## eif4bb, Eukaryotic translation initiation factor 4B, Danio rerio [F1Q8G3]

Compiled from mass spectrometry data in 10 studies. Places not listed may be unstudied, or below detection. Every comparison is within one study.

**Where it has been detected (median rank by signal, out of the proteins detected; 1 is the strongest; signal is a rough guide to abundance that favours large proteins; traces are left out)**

- PAC2 cells [no. 470 of 6400 (1 study)]
- liver [no. 460 of 5200 (1 study)]
- larval trunk [no. 560 of 5700 (1 study)]
- embryo [no. 700 of 2700 (2 studies, 380 to 1000)]
- ventricle [no. 1200 of 5000 (1 study)]
- atrium [no. 1300 of 5300 (1 study)]
- larva [no. 1500 of 6000 (1 study)]
- endothelial cells [no. 860 of 2000 (1 study)]
- sperm [no. 2100 of 4700 (1 study)]

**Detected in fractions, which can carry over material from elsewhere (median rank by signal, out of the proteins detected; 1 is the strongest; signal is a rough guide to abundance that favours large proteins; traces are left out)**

- lens, cortex [no. 400 of 1600 (1 study)]
- lens, nucleus [no. 390 of 1500 (1 study)]